# urg3 (Protein urg3) in Schizosaccharomyces pombe [Q9US42]

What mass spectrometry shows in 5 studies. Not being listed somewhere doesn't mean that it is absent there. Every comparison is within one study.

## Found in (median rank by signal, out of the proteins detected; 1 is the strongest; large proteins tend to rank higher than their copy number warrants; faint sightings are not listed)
cultured cells  rank 970 of 2400 (3 studies, 67 to 1000)

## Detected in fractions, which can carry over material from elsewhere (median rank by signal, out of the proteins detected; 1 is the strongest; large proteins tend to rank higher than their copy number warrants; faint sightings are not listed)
cultured cells, culture medium  rank 470 of 2800 (1 study)

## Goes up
Schizosaccharomyces pombe whole-cell lysates; phosphate-free medium for 4 h vs before starvation: 3.2×
Schizosaccharomyces pombe whole-cell lysates; phosphate-free medium for 8 h vs before starvation: 3.7×
Schizosaccharomyces pombe whole-cell lysates; phosphate-free medium for 12 h vs before starvation: 3.8×
Schizosaccharomyces pombe whole-cell lysates; phosphate-free medium for 24 h vs before starvation: 3.4×
culture medium of Schizosaccharomyces pombe cells grown in defined synthetic medium for 12 h; phosphate starvation for 12 h vs phosphate-replete medium: 9.3× (n=3)